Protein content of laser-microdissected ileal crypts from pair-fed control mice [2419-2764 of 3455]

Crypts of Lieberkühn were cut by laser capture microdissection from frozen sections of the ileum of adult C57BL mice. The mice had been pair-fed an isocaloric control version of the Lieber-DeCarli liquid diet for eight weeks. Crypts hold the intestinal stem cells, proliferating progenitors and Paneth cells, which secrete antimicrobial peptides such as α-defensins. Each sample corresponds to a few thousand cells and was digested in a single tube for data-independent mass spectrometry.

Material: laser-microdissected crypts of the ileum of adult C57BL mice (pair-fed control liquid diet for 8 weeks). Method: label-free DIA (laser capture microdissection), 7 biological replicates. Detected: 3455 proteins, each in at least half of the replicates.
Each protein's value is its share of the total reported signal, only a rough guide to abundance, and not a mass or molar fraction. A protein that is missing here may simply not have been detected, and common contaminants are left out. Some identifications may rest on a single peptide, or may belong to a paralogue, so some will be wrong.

Rank,Gene name,Protein,Share (ppm),Seen in
2419,Ubqln4,Ubiquilin-4,31,5/7
2420,Mlkl,Mixed lineage kinase domain-like protein,31,7/7
2421,Bckdk,Branched-chain alpha-ketoacid dehydrogenase kinase,31,7/7
2422,Acbd5,Acyl-CoA-binding domain-containing protein 5,31,6/7
2423,Fzd5,Frizzled-5,31,6/7
2424,Ppp4c,Serine/threonine-protein phosphatase 4 catalytic subunit,31,7/7
2425,Nrf1,Nuclear respiratory factor 1,31,4/7
2426,Ric8a,Chaperone Ric-8A,30,4/7
2427,Atg3,Ubiquitin-like-conjugating enzyme ATG3,30,7/7
2428,Rab19,Ras-related protein Rab-19,30,7/7
2429,Hsdl1,Inactive hydroxysteroid dehydrogenase-like protein 1,30,4/7
2430,Smpd4,Sphingomyelin phosphodiesterase 4,30,7/7
2431,Mrpl37,Large ribosomal subunit protein mL37,30,7/7
2432,Carm1,Histone-arginine methyltransferase CARM1,30,5/7
2433,Dis3,Exosome complex exonuclease RRP44,30,6/7
2434,Q91V76,Ester hydrolase C11orf54 homolog,30,6/7
2435,Cybc1,Cytochrome b-245 chaperone 1,30,7/7
2436,Psma6,Proteasome subunit alpha type-6,30,7/7
2437,Retreg3,Reticulophagy regulator 3,30,6/7
2438,Cyth3/Cyth2/Cyth1,Cytohesin-3,30,7/7
2439,Ankrd13a,Ankyrin repeat domain-containing protein 13A,30,5/7
2440,Mrpl23,Large ribosomal subunit protein uL23m,30,7/7
2441,Card19,Caspase recruitment domain-containing protein 19,30,7/7
2442,Cd2bp2,CD2 antigen cytoplasmic tail-binding protein 2,30,6/7
2443,Cd48,CD48 antigen,30,7/7
2444,Lrrc40,Leucine-rich repeat-containing protein 40,30,7/7
2445,Nmes1,Normal mucosa of esophagus-specific gene 1 protein,30,7/7
2446,Exoc6b,Exocyst complex component 6B,30,6/7
2447,Clcn4,H(+)/Cl(-) exchange transporter 4,30,7/7
2448,Aimp2,Aminoacyl tRNA synthase complex-interacting multifunctional protein 2,30,7/7
2449,Hspb1,Heat shock protein beta-1,30,7/7
2450,Ddx51,ATP-dependent RNA helicase DDX51,30,7/7
2451,Lrrc7,Leucine-rich repeat-containing protein 7,30,4/7
2452,Pycard,Apoptosis-associated speck-like protein containing a CARD,30,7/7
2453,Fndc3a,Fibronectin type-III domain-containing protein 3A,30,7/7
2454,Ppil2,RING-type E3 ubiquitin-protein ligase PPIL2,30,6/7
2455,Synm,Synemin,30,6/7
2456,Niban1,Protein Niban 1,30,6/7
2457,Acp1,Low molecular weight phosphotyrosine protein phosphatase,30,5/7
2458,Me1,NADP-dependent malic enzyme,30,7/7
2459,Coq9,"Ubiquinone biosynthesis protein COQ9, mitochondrial",30,7/7
2460,Tsr1,Pre-rRNA-processing protein TSR1 homolog,29,7/7
2461,Ormdl3/Ormdl2,ORM1-like protein 3,29,7/7
2462,Tcea3,Transcription elongation factor A protein 3,29,6/7
2463,Tmem131,Transmembrane protein 131,29,4/7
2464,Sbds,Ribosome maturation protein SBDS,29,5/7
2465,Aebp1,Adipocyte enhancer-binding protein 1,29,7/7
2466,Cdk5rap2,CDK5 regulatory subunit-associated protein 2,29,4/7
2467,Ncaph,Condensin complex subunit 2,29,6/7
2468,Ppp4r1,Serine/threonine-protein phosphatase 4 regulatory subunit 1,29,7/7
2469,Iws1,Protein IWS1 homolog,29,7/7
2470,Slc30a7,Zinc transporter 7,29,4/7
2471,Grb7,Growth factor receptor-bound protein 7,29,7/7
2472,Ubl3,Ubiquitin-like protein 3,29,6/7
2473,Slk,STE20-like serine/threonine-protein kinase,29,6/7
2474,Creb1,Cyclic AMP-responsive element-binding protein 1,29,6/7
2475,Trmt112,Multifunctional methyltransferase subunit TRM112-like protein,29,6/7
2476,Evpl,Envoplakin,29,6/7
2477,Lsr,Lipolysis-stimulated lipoprotein receptor,29,7/7
2478,Sel1l2,Protein sel-1 homolog 2,29,7/7
2479,Git2,ARF GTPase-activating protein GIT2,29,6/7
2480,Pi4k2a,Phosphatidylinositol 4-kinase type 2-alpha,29,7/7
2481,Nbeal2,Neurobeachin-like protein 2,29,5/7
2482,Tsg101,Tumor susceptibility gene 101 protein,29,7/7
2483,Atic,Bifunctional purine biosynthesis protein ATIC,29,7/7
2484,Stim2,Stromal interaction molecule 2,29,4/7
2485,Sgpp1,Sphingosine-1-phosphate phosphatase 1,29,7/7
2486,Trmt2a,tRNA (uracil-5-)-methyltransferase homolog A,29,6/7
2487,Prep,Prolyl endopeptidase,29,7/7
2488,Eps15l1,Epidermal growth factor receptor substrate 15-like 1,29,6/7
2489,Sar1a,Small COPII coat GTPase SAR1A,29,6/7
2490,Entpd2,Ectonucleoside triphosphate diphosphohydrolase 2,29,6/7
2491,Pfdn6,Prefoldin subunit 6,29,7/7
2492,Rap1gap2,Rap1 GTPase-activating protein 2,29,7/7
2493,Timm13,Mitochondrial import inner membrane translocase subunit Tim13,28,7/7
2494,Frk,Tyrosine-protein kinase FRK,28,7/7
2495,Washc2,WASH complex subunit 2,28,5/7
2496,Fam234b,Protein FAM234B,28,7/7
2497,Plscr3,Phospholipid scramblase 3,28,6/7
2498,Nras,GTPase NRas,28,7/7
2499,Smim7,Small integral membrane protein 7,28,6/7
2500,Kif11,Kinesin-like protein KIF11,28,5/7
2501,Chaf1a,Chromatin assembly factor 1 subunit A,28,7/7
2502,Hgs,Hepatocyte growth factor-regulated tyrosine kinase substrate,28,6/7
2503,RO60,RNA-binding protein Ro60,28,7/7
2504,Sbno1,Protein strawberry notch homolog 1,28,5/7
2505,Osbpl9,Oxysterol-binding protein-related protein 9,28,7/7
2506,Slc4a1,Band 3 anion transport protein,28,7/7
2507,Plpp2,Phospholipid phosphatase 2,28,4/7
2508,Mrpl15,Large ribosomal subunit protein uL15m,28,7/7
2509,Mgat4a,"Alpha-1,3-mannosyl-glycoprotein 4-beta-N-acetylglucosaminyltransferase A",28,6/7
2510,Bcl2l15,Bcl-2-like protein 15,28,7/7
2511,Bcap31,B-cell receptor-associated protein 31,28,6/7
2512,Irak4,Interleukin-1 receptor-associated kinase 4,28,5/7
2513,Sp100/Csprs,Nuclear autoantigen Sp-100,28,7/7
2514,Thop1,Thimet oligopeptidase,28,5/7
2515,Palm,Paralemmin-1,28,6/7
2516,Pbk,Lymphokine-activated killer T-cell-originated protein kinase,28,7/7
2517,Pals2,Protein PALS2,28,6/7
2518,Relch,RAB11-binding protein RELCH,28,7/7
2519,Tmem115,Transmembrane protein 115,27,5/7
2520,Coq7,"NADPH-dependent 3-demethoxyubiquinone 3-hydroxylase, mitochondrial",27,7/7
2521,Cox20,"Cytochrome c oxidase assembly protein COX20, mitochondrial",27,6/7
2522,Isg20l2,Interferon-stimulated 20 kDa exonuclease-like 2,27,7/7
2523,Hrg,Histidine-rich glycoprotein,27,5/7
2524,Htatip2,Protein HTATIP2,27,5/7
2525,Capn5,Calpain-5,27,7/7
2526,Synpo2,Synaptopodin-2,27,6/7
2527,Sap18,Histone deacetylase complex subunit SAP18,27,7/7
2528,Cavin3,Caveolae-associated protein 3,27,7/7
2529,Fbxo6,F-box only protein 6,27,6/7
2530,Cracr2a,EF-hand calcium-binding domain-containing protein 4B,27,5/7
2531,Dido1,Death-inducer obliterator 1,27,7/7
2532,Abcc1,Multidrug resistance-associated protein 1,27,5/7
2533,Mapre1,Microtubule-associated protein RP/EB family member 1,27,5/7
2534,Lama3,Laminin subunit alpha-3,27,6/7
2535,Slc39a4,Zinc transporter ZIP4,27,6/7
2536,Slco2a1,Solute carrier organic anion transporter family member 2A1,27,7/7
2537,Wasf2,Actin-binding protein WASF2,27,7/7
2538,Arhgef12,Rho guanine nucleotide exchange factor 12,27,7/7
2539,Pcnt,Pericentrin,27,6/7
2540,Bcas1,Breast carcinoma-amplified sequence 1 homolog,27,7/7
2541,Hnrnpl,Heterogeneous nuclear ribonucleoprotein L,27,6/7
2542,B3galt6,"Beta-1,3-galactosyltransferase 6",27,7/7
2543,Ist1,IST1 homolog,27,5/7
2544,Sh3bgrl,Adapter Sh3bgrl,27,5/7
2545,Txnip,Thioredoxin-interacting protein,27,6/7
2546,Cog4,Conserved oligomeric Golgi complex subunit 4,27,7/7
2547,Mms19,MMS19 nucleotide excision repair protein homolog,27,6/7
2548,Uap1l1,UDP-N-acetylhexosamine pyrophosphorylase-like protein 1,27,6/7
2549,Grpel1,"GrpE protein homolog 1, mitochondrial",27,7/7
2550,Cog1,Conserved oligomeric Golgi complex subunit 1,27,7/7
2551,Thap11,THAP domain-containing protein 11,27,7/7
2552,Pdcd10,Programmed cell death protein 10,26,4/7
2553,Wdr46,WD repeat-containing protein 46,26,7/7
2554,Aadac,Arylacetamide deacetylase,26,5/7
2555,Ppp3ca,Protein phosphatase 3 catalytic subunit alpha,26,5/7
2556,Abracl,Costars family protein ABRACL,26,7/7
2557,Sars1,"Serine--tRNA ligase, cytoplasmic",26,7/7
2558,Lyar,Cell growth-regulating nucleolar protein,26,4/7
2559,Derl2,Derlin-2,26,7/7
2560,Emg1,Ribosomal RNA small subunit methyltransferase NEP1,26,5/7
2561,Hmg20a,High mobility group protein 20A,26,5/7
2562,Mtnd5,NADH-ubiquinone oxidoreductase chain 5,26,7/7
2563,Mre11,Double-strand break repair protein MRE11,26,6/7
2564,Ppp1r9b,Neurabin-2,26,7/7
2565,Exosc9,Exosome complex component RRP45,26,5/7
2566,Itgam,Integrin alpha-M,26,5/7
2567,Srbd1,S1 RNA-binding domain-containing protein 1,26,7/7
2568,Gng5,Guanine nucleotide-binding protein G(I)/G(S)/G(O) subunit gamma-5,26,7/7
2569,Pgam5,"Serine/threonine-protein phosphatase PGAM5, mitochondrial",26,7/7
2570,Thoc6,THO complex subunit 6 homolog,26,6/7
2571,Anks1a,Ankyrin repeat and SAM domain-containing protein 1A,26,5/7
2572,Ece1,Endothelin-converting enzyme 1,26,6/7
2573,Cybb,NADPH oxidase 2,26,5/7
2574,Pogz,Pogo transposable element with ZNF domain,26,5/7
2575,Coro1a,Coronin-1A,26,7/7
2576,Grk2,Beta-adrenergic receptor kinase 1,26,7/7
2577,Mphosph10,U3 small nucleolar ribonucleoprotein protein MPP10,26,7/7
2578,Cnp,"2',3'-cyclic-nucleotide 3'-phosphodiesterase",26,7/7
2579,Ash2l,Set1/Ash2 histone methyltransferase complex subunit ASH2,26,7/7
2580,Utp3,Something about silencing protein 10,26,7/7
2581,Svil,Supervillin,26,5/7
2582,IntS13,Integrator complex subunit 13,26,6/7
2583,Psmb3,Proteasome subunit beta type-3,26,7/7
2584,Mrtfb,Myocardin-related transcription factor B,26,5/7
2585,Vipas39,Spermatogenesis-defective protein 39 homolog,26,7/7
2586,Adnp,Activity-dependent neuroprotector homeobox protein,26,6/7
2587,Ppp2r1b,Serine/threonine-protein phosphatase 2A 65 kDa regulatory subunit A beta isoform,26,7/7
2588,Antxr2,Anthrax toxin receptor 2,26,6/7
2589,Pbxip1,Pre-B-cell leukemia transcription factor-interacting protein 1,26,4/7
2590,Rbm12b2/Rbm12b1,RNA-binding protein 12B-B,26,7/7
2591,Ctnnbl1,Beta-catenin-like protein 1,26,6/7
2592,Usp24,Ubiquitin carboxyl-terminal hydrolase 24,26,7/7
2593,Vrk1,Serine/threonine-protein kinase VRK1,26,6/7
2594,Akr1c13,Aldo-keto reductase family 1 member C13,26,6/7
2595,Ybx1,Y-box-binding protein 1,26,6/7
2596,Ddx42,ATP-dependent RNA helicase DDX42,25,6/7
2597,Rnf149,E3 ubiquitin-protein ligase RNF149,25,7/7
2598,Rasa4,Ras GTPase-activating protein 4,25,6/7
2599,Plekha2,Pleckstrin homology domain-containing family A member 2,25,6/7
2600,Pccb,"Propionyl-CoA carboxylase beta chain, mitochondrial",25,7/7
2601,Sys1,Protein SYS1 homolog,25,7/7
2602,Bst2,Bone marrow stromal antigen 2,25,6/7
2603,Acot11,Acyl-coenzyme A thioesterase 11,25,7/7
2604,Plvap,Plasmalemma vesicle-associated protein,25,6/7
2605,Ptma,Prothymosin alpha,25,7/7
2606,Nsfl1c,NSFL1 cofactor p47,25,6/7
2607,Rabl3,Rab-like protein 3,25,5/7
2608,Pgap1,GPI inositol-deacylase,25,7/7
2609,Elp3,Elongator complex protein 3,25,6/7
2610,Ptpa,Serine/threonine-protein phosphatase 2A activator,25,6/7
2611,Timm8a2/Timm8a1,Putative mitochondrial import inner membrane translocase subunit Tim8 A-B,25,6/7
2612,Tjp1,Tight junction protein 1,25,6/7
2613,Usp39,Ubiquitin carboxyl-terminal hydrolase 39,25,6/7
2614,Esrp1,Epithelial splicing regulatory protein 1,25,6/7
2615,Afg1l,AFG1-like ATPase,25,6/7
2616,Iigp1,Interferon-inducible GTPase 1,25,5/7
2617,Dgcr8,Microprocessor complex subunit DGCR8,25,6/7
2618,Akap8,A-kinase anchor protein 8,25,7/7
2619,Dock11,Dedicator of cytokinesis protein 11,25,7/7
2620,Atp6v1b2,"V-type proton ATPase subunit B, brain isoform",25,5/7
2621,Ppme1,Protein phosphatase methylesterase 1,25,7/7
2622,Ndrg1,Protein NDRG1,25,6/7
2623,Hccs,Holocytochrome c-type synthase,25,6/7
2624,Xpnpep2,Xaa-Pro aminopeptidase 2,25,4/7
2625,Dolk,Dolichol kinase,25,7/7
2626,Pawr,PRKC apoptosis WT1 regulator protein,25,6/7
2627,Cds2,Phosphatidate cytidylyltransferase 2,25,7/7
2628,Ank3,Ankyrin-3,24,5/7
2629,Dgkq,Diacylglycerol kinase theta,24,4/7
2630,Cdc42bpg,Serine/threonine-protein kinase MRCK gamma,24,6/7
2631,Dbnl,Drebrin-like protein,24,7/7
2632,Elp4,Elongator complex protein 4,24,7/7
2633,Tmcc3,Transmembrane and coiled-coil domain protein 3,24,5/7
2634,Csnk1a1,Casein kinase I isoform alpha,24,7/7
2635,Irf2bp2,Interferon regulatory factor 2-binding protein 2,24,5/7
2636,Ube3a,Ubiquitin-protein ligase E3A,24,5/7
2637,Abhd13,Protein ABHD13,24,7/7
2638,Psmb8,Proteasome subunit beta type-8,24,4/7
2639,Rad23b,UV excision repair protein RAD23 homolog B,24,4/7
2640,Ctnna2,Catenin alpha-2,24,7/7
2641,H2-T23,"H-2 class I histocompatibility antigen, D-37 alpha chain",24,6/7
2642,Ncbp3,Nuclear cap-binding protein subunit 3,24,4/7
2643,Dop1b,Protein DOP1B,24,6/7
2644,Ppox,Protoporphyrinogen oxidase,24,6/7
2645,Slc1a4,Neutral amino acid transporter A,24,6/7
2646,Hmgcr,3-hydroxy-3-methylglutaryl-coenzyme A reductase,24,5/7
2647,Lig3,DNA ligase 3,24,6/7
2648,Prpf38a,Pre-mRNA-splicing factor 38A,24,7/7
2649,Yif1b,Protein YIF1B,24,7/7
2650,Usp3,Ubiquitin carboxyl-terminal hydrolase 3,24,6/7
2651,Wiz,Protein Wiz,24,6/7
2652,Ighm,Immunoglobulin heavy constant mu,24,6/7
2653,Ppp4r3a,Serine/threonine-protein phosphatase 4 regulatory subunit 3A,24,7/7
2654,Gtf3c2,General transcription factor 3C polypeptide 2,24,4/7
2655,Exoc2,Exocyst complex component 2,24,7/7
2656,Myorg,Myogenesis-regulating glycosidase,24,5/7
2657,P2rx4,P2X purinoceptor 4,24,7/7
2658,Retsat,"All-trans-retinol 13,14-reductase",24,6/7
2659,P18528,Ig heavy chain V region 6.96,24,4/7
2660,Itgal,Integrin alpha-L,24,5/7
2661,Coq8b,"Atypical kinase COQ8B, mitochondrial",24,7/7
2662,Mtpn,Myotrophin,24,7/7
2663,Cul5,Cullin-5,24,7/7
2664,Spg7,Mitochondrial inner membrane m-AAA protease component paraplegin,24,7/7
2665,Tbc1d17,TBC1 domain family member 17,24,7/7
2666,Rdh13,Retinol dehydrogenase 13,24,6/7
2667,Tmem176b,Transmembrane protein 176B,24,6/7
2668,Rbm5,RNA-binding protein 5,23,5/7
2669,Trim12a,Tripartite motif-containing protein 12A,23,6/7
2670,Shmt2,"Serine hydroxymethyltransferase, mitochondrial",23,6/7
2671,Umps,Uridine 5'-monophosphate synthase,23,5/7
2672,Matn2,Matrilin-2,23,7/7
2673,Hmox2,Heme oxygenase 2,23,5/7
2674,Rsl24d1,Probable ribosome biogenesis protein RLP24,23,6/7
2675,Mtmr2,"Phosphatidylinositol-3,5-bisphosphate 3-phosphatase MTMR2",23,6/7
2676,Rptor,Regulatory-associated protein of mTOR,23,5/7
2677,Agpat5,1-acyl-sn-glycerol-3-phosphate acyltransferase epsilon,23,4/7
2678,Arfgap1,ADP-ribosylation factor GTPase-activating protein 1,23,6/7
2679,Elovl1,Very long chain fatty acid elongase 1,23,6/7
2680,Ksr1,Kinase suppressor of Ras 1,23,7/7
2681,Alox5,Polyunsaturated fatty acid 5-lipoxygenase,23,4/7
2682,Stub1,E3 ubiquitin-protein ligase CHIP,23,6/7
2683,Cog8,Conserved oligomeric Golgi complex subunit 8,23,5/7
2684,Mblac2,Acyl-coenzyme A thioesterase MBLAC2,23,4/7
2685,Fkbp15,FK506-binding protein 15,23,6/7
2686,Pla2g4c,Cytosolic phospholipase A2 gamma,23,5/7
2687,Ilk,Scaffold protein ILK,23,5/7
2688,Ceacam20,Cell adhesion molecule CEACAM20,23,4/7
2689,Optn,Optineurin,23,5/7
2690,Focad,Focadhesin,23,5/7
2691,Hsd17b7,3-keto-steroid reductase/17-beta-hydroxysteroid dehydrogenase 7,23,7/7
2692,Gpi,Glucose-6-phosphate isomerase,23,5/7
2693,Brd4,Bromodomain-containing protein 4,23,4/7
2694,Ncor1,Nuclear receptor corepressor 1,23,7/7
2695,Sf3b6,Splicing factor 3B subunit 6,23,6/7
2696,C2cd2l,Phospholipid transfer protein C2CD2L,23,5/7
2697,Arpc5l,Actin-related protein 2/3 complex subunit 5-like protein,22,7/7
2698,Arfgap2,ADP-ribosylation factor GTPase-activating protein 2,22,5/7
2699,Ncapd3,Condensin-2 complex subunit D3,22,6/7
2700,Mmgt1,ER membrane protein complex subunit 5,22,6/7
2701,Tns2,Tensin-2,22,5/7
2702,Adss2,Adenylosuccinate synthetase isozyme 2,22,6/7
2703,Vps35l,VPS35 endosomal protein-sorting factor-like,22,6/7
2704,Ube3c,Ubiquitin-protein ligase E3C,22,7/7
2705,Csnk1g2/Csnk1g3,Casein kinase I isoform gamma-2,22,7/7
2706,Rap2a,Ras-related protein Rap-2a,22,5/7
2707,Paics,Bifunctional phosphoribosylaminoimidazole carboxylase/phosphoribosylaminoimidazole succinocarboxamide synthetase,22,5/7
2708,Ogn,Mimecan,22,6/7
2709,Usp15,Ubiquitin carboxyl-terminal hydrolase 15,22,6/7
2710,Carmil2,"Capping protein, Arp2/3 and myosin-I linker protein 2",22,5/7
2711,Exoc8,Exocyst complex component 8,22,5/7
2712,Slc25a17,Peroxisomal membrane protein PMP34,22,6/7
2713,Ndufa12,NADH dehydrogenase [ubiquinone] 1 alpha subcomplex subunit 12,22,5/7
2714,Fam135a,Protein FAM135A,22,5/7
2715,Cxxc1,CXXC-type zinc finger protein 1,22,4/7
2716,Dnajb6,DnaJ homolog subfamily B member 6,22,6/7
2717,Pola1,DNA polymerase alpha catalytic subunit,22,7/7
2718,Pkn2,Serine/threonine-protein kinase N2,22,5/7
2719,Pex6,Peroxisomal ATPase PEX6,22,5/7
2720,Daam1,Disheveled-associated activator of morphogenesis 1,22,6/7
2721,Tars1,"Threonine--tRNA ligase 1, cytoplasmic",22,5/7
2722,Rhoa,Transforming protein RhoA,22,4/7
2723,Sytl4,Synaptotagmin-like protein 4,22,7/7
2724,Rps6ka3,Ribosomal protein S6 kinase alpha-3,22,7/7
2725,Adh1,Alcohol dehydrogenase 1,22,5/7
2726,Hdac4,Histone deacetylase 4,22,7/7
2727,Eif4h,Eukaryotic translation initiation factor 4H,22,5/7
2728,Racgap1,Rac GTPase-activating protein 1,22,4/7
2729,Kdelr3,ER lumen protein-retaining receptor 3,22,6/7
2730,Kars1,Lysine--tRNA ligase,22,7/7
2731,Sec23b,Protein transport protein Sec23B,22,6/7
2732,Ppt1,Palmitoyl-protein thioesterase 1,22,7/7
2733,Myef2,Myelin expression factor 2,22,5/7
2734,Ap5z1,AP-5 complex subunit zeta-1,22,6/7
2735,Luc7l2,Putative RNA-binding protein Luc7-like 2,22,6/7
2736,Ipo8,Importin-8,22,6/7
2737,Stx6,Syntaxin-6,22,6/7
2738,Rbbp5,Retinoblastoma-binding protein 5,22,7/7
2739,Mrpl28,Large ribosomal subunit protein bL28m,22,5/7
2740,Cdc73,Parafibromin,22,5/7
2741,Rab32,Ras-related protein Rab-32,22,6/7
2742,Cnep1r1,Nuclear envelope phosphatase-regulatory subunit 1,22,7/7
2743,Pde12,"2',5'-phosphodiesterase 12",22,5/7
2744,Tfip11,Tuftelin-interacting protein 11,22,5/7
2745,Mrps31,Small ribosomal subunit protein mS31,22,4/7
2746,Naa35,"N-alpha-acetyltransferase 35, NatC auxiliary subunit",22,6/7
2747,Nadk,NAD kinase,22,6/7
2748,Slc9a1,Sodium/hydrogen exchanger 1,22,7/7
2749,Fam114a1,Protein Noxp20,22,5/7
2750,Pfdn2,Prefoldin subunit 2,22,7/7
2751,Gk,Glycerol kinase,22,4/7
2752,Dnajc2,DnaJ homolog subfamily C member 2,21,5/7
2753,Slc30a1,Proton-coupled zinc antiporter SLC30A1,21,6/7
2754,Tmem260,Protein O-mannosyl-transferase TMEM260,21,6/7
2755,Osbpl11/Osbpl10,Oxysterol-binding protein-related protein 11,21,7/7
2756,Esrra,Steroid hormone receptor ERR1,21,7/7
2757,Arf2,ADP-ribosylation factor 2,21,6/7
2758,Specc1,Cytospin-B,21,4/7
2759,Exoc5,Exocyst complex component 5,21,6/7
2760,Htt,Huntingtin,21,6/7
2761,Brd1,Bromodomain-containing protein 1,21,7/7
2762,Skic8,Superkiller complex protein 8,21,5/7
2763,Zdhhc21,Palmitoyltransferase ZDHHC21,21,7/7
2764,Fry,Protein furry homolog,21,7/7